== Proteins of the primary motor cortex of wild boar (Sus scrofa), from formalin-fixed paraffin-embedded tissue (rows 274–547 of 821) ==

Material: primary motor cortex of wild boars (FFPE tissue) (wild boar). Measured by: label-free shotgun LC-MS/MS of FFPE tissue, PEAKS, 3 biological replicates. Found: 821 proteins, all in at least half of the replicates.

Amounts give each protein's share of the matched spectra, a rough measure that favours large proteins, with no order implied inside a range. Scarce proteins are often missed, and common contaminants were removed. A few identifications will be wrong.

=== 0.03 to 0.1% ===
A0A287ARG2, UBC core domain-containing protein
A0A8W4FBJ5, EF-hand domain-containing protein
A0A8W4FC15, Ig-like domain-containing protein
A1BG, Alpha-1-B glycoprotein [A0A286ZUY9]
A2M, Alpha-2-macroglobulin [A0A5G2Q8I9]
ABAT, 4-aminobutyrate aminotransferase, mitochondrial [P80147]
ACTN2, Actinin alpha 2 [F1RHL9]
ACTR2, Actin-related protein 2 [A0A5G2RE71]
ACY1, Aminoacylase-1 [P37111]
ADD1, Adducin 1 [A0A286ZR45]
ADD3, Adducin 3 [A0A4X1TEQ8]
ADGRB1, Adhesion G protein-coupled receptor B1 [A0A287BET6]
AGT, Angiotensinogen [A0A287AJ51]
AHCYL1, Adenosylhomocysteinase like 1 [E7EI18]
AIFM1, Apoptosis inducing factor mitochondria associated 1 [F1RTH3]
AK1, Adenylate kinase isoenzyme 1 [P00571]
AKAP12, A-kinase anchoring protein 12 [A0A287A3A3]
ALAD, Delta-aminolevulinic acid dehydratase [A0A287BGW4]
ALDH5A1, Succinate-semialdehyde dehydrogenase [F1RUE3]
ALDH7A1, aldehyde dehydrogenase (NAD(+)) [A0A287AWM0]
ALDH9A1, 4-trimethylaminobutyraldehyde dehydrogenase [Q29228]
AMPH, Amphiphysin [I3L8X6]
ANXA1, Annexin [F1SJB5]
ANXA2, Annexin A2 [P19620]
AP1B1, AP complex subunit beta [F1RFI2]
AP2M1, AP-2 complex subunit mu [A0A286ZU22]
AP2S1, AP complex subunit sigma [A0A4X1W204]
APMAP, Adipocyte plasma membrane-associated protein [A0A287A6K7]
APOA1, Apolipoprotein A-I [P18648]
ARPC5L, Actin-related protein 2/3 complex subunit 5 [A0A5K1VDW0]
ARRB1, Beta-arrestin-1 [A0A286ZND1]
ATP1B2, Sodium/potassium-transporting ATPase subunit beta [F1ST41]
ATP2B3, Calcium-transporting ATPase [A0A5K1VCX5]
ATP5MF, ATP synthase F(0) complex subunit f, mitochondrial [Q95339]
ATP5PB, ATP synthase subunit b [A0A8D0MI69]
ATP6V0D1, V-type proton ATPase subunit [A0A5G2QDQ1]
ATP6V1E1, V-type proton ATPase subunit E 1 [K9J4U3]
ATP6V1F, V-type proton ATPase subunit F [A0A8D1H0W9]
BCL2L13, BCL2 like 13 [A0A5G2QQ79]
BIN1, Bridging integrator 1 [A0A287AVP0]
BSG, Basigin [A0A5G2QGZ8]
CA4, carbonic anhydrase [F1S1C3]
CADM4, Cell adhesion molecule 4 [F1RMV8]
CADPS, Calcium dependent secretion activator [A0A5G2REG3]
CAPNS1, Calpain small subunit 1 [P04574]
CC2D1A, Coiled-coil and C2 domain containing 1A [A0A287AAX8]
CCT2, T-complex protein 1 subunit beta [D0G0C8]
CCT5, T-complex protein 1 subunit epsilon [A0A8D1QR27]
CCT8, T-complex protein 1 subunit theta [I3LCA2]
CDC37, Hsp90 co-chaperone Cdc37 [Q684M6]
CDC42, Cell division control protein 42 homolog [Q007T2]
CLU, Clusterin [Q29549]
CNRIP1, CB1 cannabinoid receptor-interacting protein 1 [A0A5G2QNN7]
COX6B, Cytochrome c oxidase subunit [A0A4X1TG97]
CPNE6, Copine 6 [F1SGL6]
CRTAC1, Cartilage acidic protein 1 [F1S8X2]
CYB5R1, cytochrome-b5 reductase [A0A286ZXF1]
CYB5R3, NADH-cytochrome b5 reductase 3 [P83686]
DCLK1, Doublecortin like kinase 1 [A0A286ZLR2]
DDT, D-dopachrome decarboxylase [A0A8W4FG18]
DHDH, Trans-1,2-dihydrobenzene-1,2-diol dehydrogenase [Q9TV69]
DIRAS2, DIRAS family GTPase 2 [A0A287AKH0]
DLG4, Discs large MAGUK scaffold protein 4 [A0A286ZUM2]
DPP10, Dipeptidyl peptidase like 10 [A0A5G2QVG6]
DPYSL3, Dihydropyrimidinase like 3 [F1RLZ7]
DPYSL4, Dihydropyrimidinase like 4 [A0A480URP4]
DSP, Desmoplakin [F1RW75]
EFHD2, EF-hand domain family member D2 [F1SUW3]
EIF2S1, Eukaryotic translation initiation factor 2 subunit 1 [P20460]
EIF4G3, Eukaryotic translation initiation factor 4 gamma 3 [A0A287AF76]
ELOB, Elongin B [F1SUG4]
ENOPH1, Enolase-phosphatase E1 [A0A8D0NA54]
ENPP6, Glycerophosphocholine cholinephosphodiesterase ENPP6 [Q58D68]
EPB41L1, Erythrocyte membrane protein band 4.1 like 1 [A0A287B4Z4]
ETFA, Electron transfer flavoprotein subunit alpha [A0A287AY35]
F1S3W0, Ubiquinol-cytochrome C reductase hinge domain-containing protein
F1SNX3, Catenin alpha-2
F1STC5, Ig-like domain-containing protein
FARSB, phenylalanine--tRNA ligase [I3LUM8]
FH, Fumarate hydratase, mitochondrial [P10173]
FKBP1A, peptidylprolyl isomerase [Q2VTP6]
GABBR1, Gamma-aminobutyric acid type B receptor subunit 1 [A0A5G2RH67]
GAP43, Neuromodulin [A0A5G2R7G3]
GARS1, Glycine--tRNA ligase [F1SII4]
GET3, Guided entry of tail-anchored proteins factor 3, ATPase [A0A8D1SZ54]
GGT7, Glutathione hydrolase [F1S4Y1]
GLO1, Lactoylglutathione lyase [A0A8D0PDF1]
GNAI1, Guanine nucleotide-binding protein G(i) subunit alpha-1 [A0A480UI36]
GNAI3, Guanine nucleotide-binding protein G(i) subunit alpha-3 [Q06AS8]
GNAQ/GNA11, Guanine nucleotide-binding protein G(q) subunit alpha [Q2PKF4]
GNAS, Guanine nucleotide-binding protein G(s) subunit alpha [P29797]
GNB2, G protein subunit beta 2 [F2Z4Z8]
GNB4, G protein subunit beta 4 [A0A4X1V414]
GNG2, Guanine nucleotide-binding protein subunit gamma [A0A4X1WDD8]
GNG3, Guanine nucleotide-binding protein subunit gamma [A0A286ZLJ8]
GPR158, G protein-coupled receptor 158 [A0A287BJY1]
GPX1, Glutathione peroxidase 1 [Q8MJ14]
GRIN1, Glutamate receptor [A0A287B0D3]
GSN, Gelsolin [P20305]
H1-3, Histone H2B [A0A5G2QML3]
H2AZ2, Histone H2A [A0A5G2R318]
H3-3A, Histone H3.3 [Q71LE2]
HEXA, Beta-hexosaminidase [A0A287A7V3]
HIP1R, Huntingtin interacting protein 1 related [F1REX8]
HNRNPA2B1, Heterogeneous nuclear ribonucleoproteins A2/B1 [A0A4X1TY93]
HNRNPK, Heterogeneous nuclear ribonucleoprotein K [A0A4X1UTE2]
HOMER1, Homer scaffold protein 1 [A0A8D1CEY2]
HPCAL1, Hippocalcin-like protein 1 [Q06AT0]
HPCAL4, Hippocalcin like 4 [A0A4X1VW14]
HSD17B10, Hydroxysteroid 17-beta dehydrogenase 10 [K7GP28]
HSD17B4, Hydroxysteroid 17-beta dehydrogenase 4 [I3LEF8]
HSPA4, Heat shock 70 kDa protein 4 [A0A4X1UWJ9]
HSPA4L, Heat shock protein family A (Hsp70) member 4 like [F1RRA7]
IDH2, Isocitrate dehydrogenase [NADP], mitochondrial [P33198]
IPO5, Importin 5 [A0A5G2RIC0]
IRGQ, Immunity related GTPase Q [A0A287BJ85]
Jup, Junction plakoglobin [Q8WNW3]
K7GS22, ATP synthase F1 subunit epsilon
KBTBD11, Kelch repeat and BTB domain containing 11 [I3LS86]
KCTD16, BTB/POZ domain-containing protein KCTD16 isoform X1 [A0A287BF73]
L1CAM, L1 cell adhesion molecule [A0A5G2QE80]
LAMB2, Laminin subunit beta-2 [A0A287AWV5]
LAMC1, Laminin subunit gamma 1 [F1S663]
LGALS3BP, Galectin-3-binding protein [A0A5G2RLP2]
LGI1, Leucine-rich glioma-inactivated protein 1 [A0A8D0X5U1]
LHPP, Phospholysine phosphohistidine inorganic pyrophosphate phosphatase [A0A480STU2]
LIN7A, Protein lin-7 homolog [A0A480PM95]
LOC100522130, Fumarylacetoacetase-like C-terminal domain-containing protein [A0A5G2R332]
LOC110256054, Wiskott-Aldrich syndrome protein family member [A0A287AF20]
LOC110258323, Protein S100 [A0A286ZP11]
LOC110261043, Ig-like domain-containing protein [A0A5G2Q963]
MACROH2A1, Core histone macro-H2A [A0A287B3D7]
MAP2K1, Dual specificity mitogen-activated protein kinase kinase 1 [A0A287BK75]
MAP6, Microtubule associated protein 6 [F1SUM1]
MAPT, Microtubule-associated protein [A0A286ZJ75]
MARCKS, Myristoylated alanine rich protein kinase C substrate [A0A287BRL8]
MGLL, Monoglyceride lipase [A0A286ZUB0]
MIF, Macrophage migration inhibitory factor [P80928]
MPP2, MAGUK p55 scaffold protein 2 [A0A287AGU8]
MSN/RDX, Moesin [P26042]
MT-CO2, Cytochrome c oxidase subunit 2 [P50667]
MTCH2, Mitochondrial carrier 2 [A0A8D0RU74]
MTCL3, SOGA family member 3 [F1S2X4]
MYL12A, Myosin light chain 12A [A0A4X1VQ69]
MYL6, Myosin light polypeptide 6 [P60662]
NACA, NAC-A/B domain-containing protein [A0A5G2R5U8]
NAPA, NSF attachment protein alpha [A0A5G2QNT7]
NAPB, NSF attachment protein beta [A0A5G2RGQ4]
NAPG, Gamma-soluble NSF attachment protein [A0A480V3Z2]
NCKIPSD, NCK interacting protein with SH3 domain [A0A480QVB2]
NCL, Nucleolin [A0A8W4FC34]
NDUFA5, NADH dehydrogenase [ubiquinone] 1 alpha subcomplex subunit 5 [A0A287BAW0]
NDUFA6, NADH dehydrogenase [ubiquinone] 1 alpha subcomplex subunit 6 [F1SJP6]
NDUFV2, NADH dehydrogenase [ubiquinone] flavoprotein 2, mitochondrial [A0A287BG40]
NECAP1, Adaptin ear-binding coat-associated protein 1 [A0A5G2QG20]
NEGR1, Neuronal growth regulator 1 [A0A287BA17]
NME1, Nucleoside diphosphate kinase [A0A287AS29]
NPTN, Neuroplastin [F1SIC5]
NPTX1, Neuronal pentraxin 1 [F1RZA8]
NQO2, N-ribosyldihydronicotinamide:quinone reductase 2 [I3LLY4]
NRAS, GTPase NRas [Q2MJK3]
NTM, Neurotrimin [A0A287AAC2]
NUDC, Nuclear migration protein nudC [A0A287B8R2]
OMG, Oligodendrocyte-myelin glycoprotein [F1RJ55]
OTUB1, Ubiquitin thioesterase [C5H0C6]
PACS1, Phosphofurin acidic cluster sorting protein 1 [A0A287BMC4]
PAFAH1B2, Platelet activating factor acetylhydrolase 1b catalytic subunit 2 [A0A4X1SWN4]
PCBP1, Poly(rC) binding protein 1 [A0A8W4FAT6]
PCSK1N, Proprotein convertase subtilisin/kexin type 1 inhibitor [A0A5G2R3T8]
PCYOX1L, Prenylcysteine oxidase 1 like [A0A5G2RDM3]
PDCD6, Programmed cell death 6 [A0A287AKU6]
PDE1B, Phosphodiesterase [A0A5G2QV98]
PDE2A, Phosphodiesterase [I3LNQ5]
PDHA1, Pyruvate dehydrogenase E1 component subunit alpha, somatic form, mitochondrial [P29804]
PDHB, Pyruvate dehydrogenase E1 component subunit beta [F1SGH5]
PDXK, Pyridoxal kinase [O46560]
PDXP, Pyridoxal phosphatase [A0A287AZ54]
PFN1, Profilin [F1RFY1]
PGAM1, Phosphoglycerate mutase [A0A287AJQ2]
PGD, 6-phosphogluconate dehydrogenase, decarboxylating [A0A5G2QR34]
PGLS, 6-phosphogluconolactonase [A0A286ZS31]
PGRMC2, Progesterone receptor membrane component 2 [A0A8W4FA00]
PHF24, PHD finger protein 24 [A0A4X1VZ15]
PITPNB, Phosphatidylinositol transfer protein beta [A0A5G2QMX1]
PLXNA4, Plexin A4 [A0A480W7U2]
PNP, Purine nucleoside phosphorylase [A0A8D1R1E7]
PPID, Peptidylprolyl isomerase D [F1RTY6]
PPP3CB, Serine/threonine-protein phosphatase [K7GMY6]
PPP3R1, Protein phosphatase 3 regulatory subunit B, alpha [A0A4X1WA77]
PRDX3, Peroxiredoxin 3 [A0A5G2QKD9]
PRKACB, cAMP-dependent protein kinase catalytic subunit beta [P05383]
PRKCSH, Glucosidase 2 subunit beta [F1S596]
PSMA3, Proteasome subunit alpha type [A0A8D0UCW9]
PSMA4, Proteasome subunit alpha type [A0A4X1UWZ5]
PSMA6, Proteasome subunit alpha type [F2Z5N0]
PSMA7, Proteasome subunit alpha type [A0A287AT18]
PTGDS, Prostaglandin-H2 D-isomerase [Q29095]
PTGFRN, Prostaglandin F2 receptor inhibitor [F1SAY0]
QDPR, Dihydropteridine reductase [Q8MJ30]
RAB18, Ras-related protein Rab-18 [I3LC07]
RAB1A, Ras-related protein Rab-1A [Q52NJ2]
RAB21, Ras-related protein Rab-21 [A0A287A4W6]
RAB3C, Ras-related protein Rab-3 [A0A4X1SHA1]
RAB4B, Ras-related protein Rab-4 [A0A5G2QAU2]
RAB6A, RAB6A, member RAS onco family [A0A5G2QXM7]
RAC3, small monomeric GTPase [A0A287ATV4]
RAN, GTP-binding nuclear protein Ran [F1RFQ7]
RAP2A, Ras-related protein Rap-2a [Q06AU2]
RARS1, Arginine--tRNA ligase, cytoplasmic [F1RR89]
RGS7, Regulator of G protein signaling 7 [A0A287AM63]
RHOA, Transforming protein RhoA [I3LVS7]
RPL12, Large ribosomal subunit protein uL11 [A0A4X1U700]
RPL38, Large ribosomal subunit protein eL38 [A0A287AE36]
RPS15A, Small ribosomal subunit protein uS8 [A0A287ADE6]
RPS16, Small ribosomal subunit protein uS9 [Q29201]
RPS18, Small ribosomal subunit protein uS13 [P62272]
RPS25, 40S ribosomal protein S25 [A0A4X1SLJ1]
RPS28, Small ribosomal subunit protein eS28 [Q6QAT1]
RPS9, Small ribosomal subunit protein uS4 [Q29197]
RTN4, Reticulon [A0A287B5Q4]
RTN4RL2, Reticulon 4 receptor like 2 [A0A287BNE7]
S100A16, Protein S100 [F2Z5M4]
SAMM50, SAMM50 sorting and assembly machinery component [A0A5G2R4T0]
SELENBP1, Methanethiol oxidase [F1ST01]
SEPTIN11, Septin [A0A287AFS4]
SEPTIN2, Septin [F1SIP0]
SEPTIN3, Neuronal-specific septin-3 [F1SJQ3]
SEPTIN9, Septin 9 [A0A5G2R9R9]
SERPINB1, Leukocyte elastase inhibitor [P80229]
SGTA, Small glutamine rich tetratricopeptide repeat co-chaperone alpha [A0A287A1V6]
SH3GLB2, Endophilin-B2 isoform X11 [A0A480KI35]
SIRPA, Signal regulatory protein alpha [M9MMN6]
SLC12A5, Solute carrier family 12 member 5 [A0A286ZZQ4]
SLC1A4, Amino acid transporter [I3LAL2]
SLC25A25, Solute carrier family 25 member 25 [A0A8W4FDB9]
SLC2A1, Solute carrier family 2, facilitated glucose transporter member 1 [P20303]
SLC2A3, Solute carrier family 2, facilitated glucose transporter member 3 [O62787]
SLC4A10, Anion exchange protein [A0A287AGF6]
SLC4A4, Electrogenic sodium bicarbonate cotransporter 1 [Q4U116]
SNAP91, Synaptosome associated protein 91 [A0A286ZI77]
SNCB, Beta-synuclein [A0A4X1SK19]
SNX12, Sorting nexin 12 [F2Z596]
SRCIN1, SRC kinase signaling inhibitor 1 [A0A287ABA1]
ST13, ST13 Hsp70 interacting protein [A0A8D1VQK7]
STIP1, Stress induced phosphoprotein 1 [A0A8D1UVZ9]
STUM, Stum, mechanosensory transduction mediator homolog [A0A5G2R746]
SV2A, Synaptic vesicle glycoprotein 2A [F1SDF9]
SYN2, Synapsin II [A0A287ALW8]
SYNGR3, Synaptogyrin [F1RFB7]
SYP, Synaptophysin [F1RW46]
SYT12, Synaptotagmin 12 [I3LK76]
TBCD, Tubulin-specific chaperone D [F1RZZ1]
TCP1, T-complex protein 1 subunit alpha [A0A8D1DJI5]
THEM6, Protein THEM6 [A0A287BST7]
TIMM8A, Mitochondrial import inner membrane translocase subunit [F1S1L1]
TKFC, Triokinase/FMN cyclase [F1RKQ4]
TLN2, Talin 2 [A0A287B272]
TMOD2, Tropomodulin 2 [A0A287BG70]
TOM1L2, TOM1-like protein 2 isoform 3 [A0A287BAN7]
TPBG, Trophoblast glycoprotein [F1RQM0]
TPM3/TPM1/TPM4, Tropomyosin alpha-3 chain [A1XQV4]
TRAPPC5, Trafficking protein particle complex subunit 5 [F1SCJ1]
TTR, Transthyretin [P50390]
TUBB, Tubulin beta chain [Q767L7]
UBE2NL, UBC core domain-containing protein [A0A5G2QZC6]
UBE2V2, Ubiquitin conjugating enzyme E2 V2 [A0A5G2QHC8]
UGP2, UTP--glucose-1-phosphate uridylyltransferase [P79303]
UQCRC2, Cytochrome b-c1 complex subunit 2, mitochondrial [F1RPD2]
USP5, ubiquitinyl hydrolase 1 [A0A5G2QPU0]
VARS1, Valine--tRNA ligase [A0A287BPW4]
VAT1L, Synaptic vesicle membrane protein VAT-1 homolog-like [F1S467]
VPS35, Vacuolar protein sorting-associated protein 35 [A0A5G2R4Q7]
YKT6, YKT6 v-SNARE homolog [A0A8W4FJM1]
YWHAB, Tyrosine 3-monooxygenase/tryptophan 5-monooxygenase activation protein beta [A0A8W4F8H5]